SCO1196 Altered inheritance of mitochondria protein 6, Streptomyces coelicolor

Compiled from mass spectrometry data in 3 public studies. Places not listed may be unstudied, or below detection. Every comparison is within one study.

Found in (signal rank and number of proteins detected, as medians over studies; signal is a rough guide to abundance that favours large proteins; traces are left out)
cultured cells | #910 of 1900 (2 studies, 510 to 1300)

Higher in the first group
41 h vs 29 h after inoculation (after vs before phosphate depletion) [mycelium of Streptomyces coelicolor M145 from batch fermentations]: quantified only in M145 41 h (n=3)
65 h vs 33 h after inoculation (after vs before phosphate depletion) [mycelium of Streptomyces coelicolor M1152 from batch fermentations]: quantified only in M1152 65 h (n=3)
strain 2H1A vs wild type [Streptomyces coelicolor colonies grown on SFM agar]: 1.7x (n=3)
strain 8H1B vs wild type [Streptomyces coelicolor colonies grown on SFM agar]: 2x (n=3)
strain 9H1B vs wild type [Streptomyces coelicolor colonies grown on SFM agar]: 1.9x (n=3)

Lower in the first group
strain 9H1A vs wild type [Streptomyces coelicolor colonies grown on SFM agar]: 3.9x (n=3)